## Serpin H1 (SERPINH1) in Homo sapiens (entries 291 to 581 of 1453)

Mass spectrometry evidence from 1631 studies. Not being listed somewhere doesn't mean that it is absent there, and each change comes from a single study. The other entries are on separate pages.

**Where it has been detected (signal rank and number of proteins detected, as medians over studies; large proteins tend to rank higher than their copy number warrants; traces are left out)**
BT12 cells	rank 140 of 2400 (1 study)
hTERT RPE-1 cells	rank 240 of 7100 (3 studies, 230 to 320)
breast tumor	rank 160 of 3200 (9 studies, middle half 120 to 220)
lung adenocarcinoma cells	rank 220 of 5600 (3 studies, 67 to 470)
U-87 MG cells	rank 250 of 7400 (3 studies, 180 to 260)
pancreatic tumor epithelium	rank 160 of 3200 (1 study)
neural stem cell spheroids	rank 150 of 2600 (1 study)
Huh7 cells	rank 240 of 6500 (14 studies, middle half 170 to 520)
A673 cells	rank 230 of 5900 (2 studies, 130 to 330)
SCC13 cells	rank 200 of 4400 (1 study)
786-O cells	rank 120 of 1600 (1 study)
AGS cells	rank 220 of 5300 (3 studies, 79 to 270)
QBI-293 cells	rank 250 of 7000 (1 study)
H292 cells	rank 120 of 1700 (1 study)
HFE cells	rank 130 of 1700 (1 study)
iPSC-derived neurons	rank 260 of 6800 (6 studies, 48 to 930)
pancreatic stroma	rank 140 of 2000 (1 study)
LGG275 astrocytoma cells	rank 230 of 5300 (1 study)
RKO cells	rank 230 of 5200 (9 studies, middle half 170 to 420)
keratinocytes	rank 200 of 4100 (6 studies, 52 to 290)
MIA PaCa-2 cells	rank 230 of 5100 (13 studies, middle half 210 to 290)
amnion	rank 150 of 2100 (1 study)
synovial membrane	rank 270 of 7000 (1 study)
colorectal tumor	rank 200 of 4000 (5 studies, 110 to 380)
HBEC3-KT cells	rank 220 of 4600 (1 study)
glioblastoma tumor	rank 180 of 3100 (1 study)
midbrain organoids	rank 220 of 4400 (2 studies, 120 to 320)
Ewing sarcoma xenograft tumors (Homo sapiens with Mus musculus)	rank 240 of 5600 (1 study)
iPSC-derived neural cells	rank 300 of 8300 (1 study)
pluripotent stem cell-derived neurons	rank 210 of 4100 (1 study)
endothelial cells	rank 170 of 2700 (2 studies, 90 to 260)
WM-266-4 cells	rank 170 of 2500 (1 study)
liver metastasis	rank 280 of 7000 (1 study)
meningioma	rank 110 of 1100 (3 studies, 62 to 260)
NB1 cells	rank 310 of 8300 (2 studies, 230 to 390)
HAP1 cells	rank 280 of 7000 (12 studies, middle half 220 to 400)
HEK293A cells	rank 230 of 4400 (1 study)
HPDE cells	rank 170 of 2500 (1 study)
epidermal keratinocytes	rank 190 of 2900 (3 studies, 150 to 2300)
prostate cancer organoids	rank 290 of 7100 (1 study)
MDA-MB-231 cells	rank 220 of 4100 (40 studies, middle half 160 to 400)
cartilage chondrocytes	rank 190 of 3100 (1 study)
SW480 cells	rank 280 of 6500 (9 studies, middle half 260 to 300)
HepG2 cells	rank 270 of 5700 (22 studies, middle half 220 to 430)
SH-SY5Y cells	rank 300 of 7000 (15 studies, middle half 240 to 530)
VL-17A cells	rank 280 of 6100 (1 study)
embryoid bodies	rank 300 of 7200 (1 study)
NCI-H1568 cells	rank 300 of 7200 (1 study)
OVSAHO cells	rank 250 of 5000 (1 study)
HepAD38 cells	rank 240 of 4400 (1 study)
A549 cells (Homo sapiens with Influenza A virus)	rank 300 of 7100 (4 studies, 240 to 390)
KM12C cells	rank 300 of 6800 (1 study)
OE33 cells	rank 240 of 4600 (2 studies, 140 to 340)
LX-2 cells	rank 310 of 7300 (2 studies, 270 to 350)
MDA-MB-436 cells	rank 150 of 1600 (1 study)
cervical squamous cell carcinoma cells	rank 290 of 6300 (1 study)
mammary epithelial and breast cancer cell lines	rank 240 of 4300 (1 study)
Capan-2 cells	rank 180 of 2400 (3 studies, 150 to 360)
SCC61 cells	rank 210 of 3300 (1 study)
brain organoids (Homo sapiens with Oropouche virus)	rank 270 of 5200 (1 study)
glioma stem cells	rank 310 of 7000 (3 studies, 160 to 500)
PSN1 cells	rank 360 of 8900 (1 study)
SK-MEL-28 cells	rank 320 of 7000 (2 studies, 270 to 360)
skin tumor	rank 310 of 6500 (1 study)
H1299 cells	rank 330 of 7300 (3 studies, 110 to 3600)
pancreatic cancer cell lines	rank 230 of 3500 (1 study)
adrenal gland	rank 300 of 6300 (3 studies, 130 to 350)
451Lu cells	rank 240 of 4000 (1 study)
retinal pigment epithelium	rank 330 of 7100 (1 study)
low-grade serous ovarian carcinoma cell lines	rank 290 of 5500 (1 study)
Ewing sarcoma cells	rank 340 of 7300 (1 study)
alveolar type 2 epithelial cells	rank 200 of 2600 (1 study)
dermis	rank 190 of 2300 (3 studies, 130 to 290)
hCMEC/D3 cells	rank 290 of 5500 (2 studies, 45 to 540)
T24 cells	rank 300 of 5700 (3 studies, 81 to 390)
RPTEC/TERT1 cells	rank 230 of 3300 (2 studies, 220 to 240)
BEAS-2B cells	rank 280 of 5100 (2 studies, 250 to 320)
AsPC-1 cells	rank 250 of 4000 (3 studies, 94 to 280)
3D bone model	rank 230 of 3300 (1 study)
Caki-1 cells	rank 190 of 2200 (3 studies, 120 to 420)
IGROV1 cells	rank 290 of 5200 (1 study)
HCCLM3 cells	rank 310 of 5800 (1 study)
MCF7 cells	rank 260 of 4000 (38 studies, middle half 180 to 360)
metastatic tumor	rank 180 of 2100 (1 study)
organotypic epidermis	rank 330 of 6700 (1 study)
cultured cancer cells	rank 370 of 8300 (1 study)
ovarian clear cell carcinoma cells	rank 320 of 6100 (1 study)
HSC-6 cells	rank 230 of 3200 (1 study)
tumor	rank 320 of 6200 (1 study)
medulloblastoma	rank 360 of 7700 (2 studies, 220 to 500)
iPSC-derived neural stem cells (Homo sapiens with Zika virus)	rank 160 of 1500 (1 study)
ACH-3P cells	rank 210 of 2600 (1 study)
COR-L24 cells	rank 380 of 8500 (1 study)
iPSC-derived retinal pigment epithelium	rank 360 of 7600 (1 study)
NBL-S cells	rank 260 of 3900 (1 study)
colon cancer cells	rank 330 of 6100 (1 study)
C3A cells	rank 250 of 3400 (1 study)
HMEC-1 cells	rank 240 of 3300 (1 study)
293T cells (Homo sapiens with Severe acute respiratory syndrome coronavirus 2)	rank 370 of 7600 (1 study)
urinary bladder	rank 240 of 3100 (2 studies, 120 to 350)
MelJuSo cells	rank 300 of 5000 (2 studies, 210 to 400)
umbilical artery	rank 96 of 500 (1 study)
SK-OV-3 cells	rank 250 of 3400 (6 studies, 40 to 370)
iPSC-derived neural stem cells (Homo sapiens with Dengue virus)	rank 170 of 1500 (1 study)
Huh7 xenograft tumor (Homo sapiens with Mus musculus)	rank 290 of 4400 (1 study)
melanoma	rank 380 of 7300 (3 studies, 71 to 480)
HaCaT cells	rank 210 of 2300 (10 studies, middle half 150 to 360)
aortic valve	rank 280 of 3800 (1 study)
cortical neurons	rank 210 of 2200 (1 study)
adipocytes	rank 270 of 3700 (2 studies, 200 to 340)
MDA-MB-435 cells	rank 200 of 2000 (1 study)
iPSC-derived neural stem cells	rank 180 of 1500 (1 study)
thoracic aorta	rank 380 of 6800 (1 study)
LN-18 cells	rank 220 of 2300 (1 study)
Expi293F cells	rank 270 of 3400 (1 study)
GSC456 glioblastoma stem cells	rank 390 of 7000 (1 study)
CHME3 cells	rank 290 of 3800 (1 study)
iPSC-derived midbrain dopaminergic neurons	rank 390 of 6800 (2 studies, 52 to 730)
HCT116 cells	rank 340 of 5100 (34 studies, middle half 250 to 440)
HT-1080 cells	rank 340 of 5000 (5 studies, 140 to 410)
A375 cells	rank 370 of 5800 (15 studies, middle half 250 to 440)
SiHa cells	rank 180 of 1400 (1 study)
VM-Cub-1 cells	rank 240 of 2400 (1 study)
placenta	rank 190 of 1600 (3 studies, 140 to 250)
SU-DIPGXIII cells	rank 250 of 2600 (1 study)
epithelium overlying fibroblastic foci	rank 240 of 2500 (1 study)
mitral valve	rank 270 of 3000 (1 study)
SQ20B cells	rank 280 of 3200 (1 study)
testis	rank 310 of 3900 (2 studies, 190 to 420)
EBC-1 cells	rank 350 of 5000 (2 studies, 260 to 430)
Calu-3 cells	rank 430 of 7400 (2 studies, 260 to 600)
subcutaneous adipose tissue	rank 280 of 3100 (4 studies, 76 to 340)
T-REx-293 cells	rank 420 of 7100 (2 studies, 410 to 420)
epidermis of skin equivalent	rank 300 of 3700 (1 study)
SNU-423 cells	rank 410 of 6600 (1 study)
293T cells	rank 370 of 5400 (2 studies, 350 to 400)
MDA-MB-231-LM2 cells	rank 380 of 5600 (1 study)
cortical organoids	rank 360 of 4800 (5 studies, 110 to 1100)
sonicate fluid	rank 270 of 2700 (1 study)
Huh7 cells (Homo sapiens with Zika virus)	rank 220 of 1800 (1 study)
HaCaT cells (Homo sapiens with Human alphaherpesvirus 1)	rank 390 of 5800 (1 study)
NCI-H23 cells	rank 380 of 5400 (2 studies, 210 to 550)
visceral adipose tissue	rank 250 of 2300 (3 studies, 210 to 440)
lung alveoli	rank 220 of 1700 (1 study)
NCI-H2030 cells	rank 390 of 5600 (2 studies, 270 to 520)
T47D cells	rank 350 of 4300 (8 studies, middle half 250 to 480)
UMRC-2 cells	rank 260 of 2400 (1 study)
SK-HEP-1 cells	rank 320 of 3600 (1 study)
iPSC-derived neuronal cells	rank 470 of 7600 (1 study)
breast	rank 260 of 2300 (6 studies, 160 to 300)
PL45 cells	rank 270 of 2500 (1 study)
SW620 cells	rank 380 of 5000 (6 studies, 300 to 660)
renal proximal tubular epithelial cells (Homo sapiens with BK polyomavirus)	rank 470 of 7500 (1 study)
lung fibroblasts on scaffold	rank 110 of 390 (1 study)
paraganglioma	rank 320 of 3500 (1 study)
breast cell lines	rank 260 of 2300 (1 study)
gingiva	rank 210 of 1400 (1 study)
exocrine pancreas parenchyma	rank 270 of 2500 (1 study)
SNU-C5 cells (Homo sapiens with Escherichia coli)	rank 520 of 9100 (1 study)
luminal progenitor cells	rank 420 of 5800 (1 study)
Flp-In T-REx 293 cells	rank 500 of 8300 (1 study)
A549-hACE2 cells (Homo sapiens with Severe acute respiratory syndrome coronavirus 2)	rank 450 of 6700 (1 study)
renal proximal tubular epithelial cells	rank 480 of 7500 (1 study)
limbal epithelial stem cells	rank 360 of 4100 (1 study)
coronary artery	rank 160 of 880 (1 study)
thyroid gland	rank 350 of 4000 (3 studies, 210 to 720)
mature scar	rank 210 of 1400 (1 study)
A375R cells	rank 420 of 5600 (1 study)
A549 cells	rank 440 of 6200 (30 studies, middle half 330 to 600)
BPH1 cells	rank 220 of 1600 (1 study)
Merkel cell carcinoma xenograft tumor (Homo sapiens with Mus musculus)	rank 580 of 11000 (1 study)
A549-hACE2 cells	rank 460 of 6700 (1 study)
A549 cells (Homo sapiens with Influenza B virus)	rank 420 of 5300 (1 study)
Hs 766T cells	rank 280 of 2400 (2 studies, 220 to 340)
ovary	rank 340 of 3600 (2 studies, 220 to 460)
KM12L4a cells	rank 430 of 5600 (1 study)
A549 cells (Homo sapiens with Simian adenovirus Y25 with Severe acute respiratory syndrome coronavirus 2)	rank 460 of 6400 (1 study)
HPAC cells	rank 280 of 2400 (3 studies, 240 to 310)
LNCaP-abl cells	rank 250 of 1900 (1 study)
medulloblastoma tumor	rank 530 of 8300 (1 study)
MDA-MB-468 cells	rank 450 of 6200 (4 studies, 230 to 690)
NUGC cells	rank 280 of 2200 (1 study)
carotid artery	rank 270 of 2200 (1 study)
ACHN cells	rank 340 of 3400 (1 study)
K562 cells	rank 450 of 5900 (24 studies, middle half 250 to 540)
Flp-In 293 cells	rank 510 of 7700 (1 study)
skull bone marrow	rank 390 of 4300 (1 study)
bile duct	rank 310 of 2800 (2 studies, 78 to 540)
tumor-associated macrophages	rank 410 of 4700 (2 studies, 220 to 590)
A549 cells (Homo sapiens with Human adenovirus C serotype 5)	rank 450 of 5600 (1 study)
SNU-C5 cells	rank 540 of 8000 (1 study)
abdominal aorta	rank 150 of 600 (1 study)
frontal lobe	rank 330 of 3000 (1 study)
MCF10A cells	rank 360 of 3400 (11 studies, middle half 310 to 440)
intervertebral disc (Homo sapiens with Mycobacterium tuberculosis)	rank 230 of 1400 (1 study)
SNU-475 cells	rank 200 of 1000 (1 study)
articular cartilage	rank 160 of 630 (3 studies, 57 to 210)
urothelial cells (Homo sapiens with BK polyomavirus)	rank 550 of 7500 (1 study)
urothelial cells	rank 550 of 7500 (1 study)
neuroblastoma cells	rank 330 of 2700 (2 studies, 220 to 440)
MFM223 and MDA-MB-231 cells	rank 530 of 6900 (1 study)
stem cell-derived islets	rank 440 of 4700 (1 study)
HUVEC-CS cells	rank 500 of 5900 (1 study)
urothelial tumor cells	rank 400 of 3700 (1 study)
MNT-1 cells	rank 500 of 5800 (2 studies, 120 to 870)
SET-2 cells	rank 500 of 5900 (1 study)
EGI-1 cells	rank 500 of 5800 (1 study)
JJN-3 cells	rank 600 of 8400 (1 study)
melanoma tumor	rank 340 of 2700 (1 study)
Burkitt lymphoma tumor	rank 460 of 4900 (1 study)
DU145 cells	rank 530 of 6200 (2 studies, 460 to 590)
craniopharyngioma	rank 400 of 3600 (1 study)
iris	rank 350 of 2800 (1 study)
BT-474 cells	rank 520 of 5800 (4 studies, 360 to 870)
skin organoid epidermis	rank 570 of 7100 (1 study)
H1944 cells	rank 350 of 2700 (1 study)
mammary gland	rank 210 of 950 (1 study)
A431/CCKBR cells	rank 400 of 3500 (1 study)
anus	rank 340 of 2600 (1 study)
HEK293 Flp-In cells	rank 630 of 8400 (1 study)
urothelial tumoroids	rank 420 of 3800 (1 study)
HEK293T cells	rank 490 of 5100 (48 studies, middle half 390 to 710)
HEK293 cells	rank 500 of 5400 (53 studies, middle half 340 to 710)
OV81.2 cells	rank 580 of 7200 (1 study)
lung	rank 380 of 2900 (10 studies, middle half 290 to 640)
HPAF-II cells	rank 370 of 2700 (3 studies, 270 to 370)
SKOV3-IP1 cells	rank 560 of 6300 (1 study)
A549 cells (Homo sapiens with Severe acute respiratory syndrome coronavirus 2)	rank 450 of 4100 (4 studies, 240 to 1700)
Calu-3 cells (Homo sapiens with Severe acute respiratory syndrome coronavirus 2)	rank 620 of 7400 (4 studies, 350 to 710)
temporal artery	rank 470 of 4200 (1 study)
SK-N-BE(2) cells (Homo sapiens with Human alphaherpesvirus 3)	rank 540 of 5600 (1 study)
A549-ACE2 cells	rank 550 of 5700 (3 studies, 300 to 610)
KM12SM cells	rank 590 of 6700 (1 study)
dermal microvascular endothelial cells	rank 600 of 6700 (2 studies, 180 to 1000)
A549-ACE2 cells (Homo sapiens with Severe acute respiratory syndrome-related coronavirus)	rank 550 of 5700 (1 study)
LS174T cells	rank 510 of 4700 (2 studies, 430 to 590)
bronchial epithelial cells	rank 450 of 3700 (3 studies, 160 to 530)
breast lobules	rank 220 of 900 (1 study)
H1688 cells	rank 350 of 2200 (1 study)
THP-1 cells (Homo sapiens with Semliki Forest virus)	rank 530 of 4900 (1 study)
pelvis bone marrow	rank 560 of 5500 (1 study)
NB4 cells	rank 530 of 4900 (2 studies, 410 to 650)
infrarenal aorta	rank 360 of 2300 (1 study)
HEK293T cells (Homo sapiens with Severe acute respiratory syndrome coronavirus 2)	rank 550 of 5200 (1 study)
A549-ACE2 cells (Homo sapiens with Severe acute respiratory syndrome coronavirus 2)	rank 580 of 5700 (3 studies, 360 to 600)
muscle-tendon tissue	rank 420 of 3000 (1 study)
uterosacral ligament	rank 230 of 870 (1 study)
patient-derived tumoroids	rank 630 of 6600 (1 study)
vertebra bone marrow	rank 570 of 5400 (1 study)
LPS141 cells	rank 630 of 6600 (1 study)
CFPAC-1 cells	rank 360 of 2200 (2 studies, 210 to 520)
H460 cells	rank 540 of 4800 (2 studies, 430 to 650)
iPSC-derived dopaminergic neurons	rank 740 of 8800 (1 study)
glomeruli	rank 490 of 3800 (2 studies, 250 to 730)
THP-1 cells	rank 530 of 4400 (20 studies, middle half 410 to 660)
DLD-1 cells	rank 490 of 3800 (9 studies, middle half 370 to 730)
spleen	rank 460 of 3200 (1 study)
SW48 cells	rank 470 of 3400 (1 study)
Kasumi-1 cells	rank 550 of 4500 (3 studies, 270 to 560)
KBM-7 cells	rank 720 of 7500 (1 study)
outer annulus fibrosus	rank 320 of 1500 (1 study)
dental pulp	rank 240 of 870 (1 study)
arterial media	rank 220 of 670 (1 study)
ventricular zone	rank 430 of 2600 (1 study)
colon mucosa	rank 520 of 3700 (4 studies, 360 to 550)
colon submucosa/wall	rank 460 of 3000 (1 study)
induced neurons	rank 650 of 5900 (5 studies, 290 to 1200)
colon	rank 560 of 4300 (9 studies, middle half 390 to 810)
MEG-01 cells	rank 740 of 7300 (2 studies, 370 to 1100)
HT-29 cells	rank 730 of 7100 (6 studies, 310 to 1400)
vestibular schwannoma	rank 200 of 530 (1 study)
PC-3 cells	rank 620 of 5200 (9 studies, middle half 500 to 1100)
microglia	rank 740 of 7200 (1 study)
LM2 cells	rank 750 of 7400 (1 study)
peritoneum	rank 160 of 320 (1 study)
pancreatic β-like cell spheroids	rank 420 of 2400 (1 study)
lymph node	rank 390 of 2000 (1 study)
enteroids	rank 700 of 6300 (1 study)
ML-2 cells	rank 680 of 5800 (1 study)
THP-1 macrophages	rank 560 of 4000 (10 studies, middle half 480 to 780)
outer foreskin	rank 220 of 600 (1 study)
JHOC-5 cells	rank 750 of 6900 (2 studies, 510 to 990)
high-grade glioma	rank 540 of 3500 (2 studies, 230 to 850)
glomerulus	rank 390 of 1800 (5 studies, 350 to 920)
BeWo b30 cells	rank 580 of 4000 (1 study)
iPSC-derived cortical neurons	rank 690 of 5500 (2 studies, 240 to 1100)
SW1463 cells	rank 860 of 8600 (1 study)
KM12 cells	rank 690 of 5500 (2 studies, 290 to 1100)
colorectal cancer organoids	rank 640 of 4600 (4 studies, 180 to 1000)
SUIT-2 cells	rank 450 of 2300 (2 studies, 350 to 550)
prostate tumor orthograft (Homo sapiens with Mus musculus)	rank 520 of 3100 (1 study)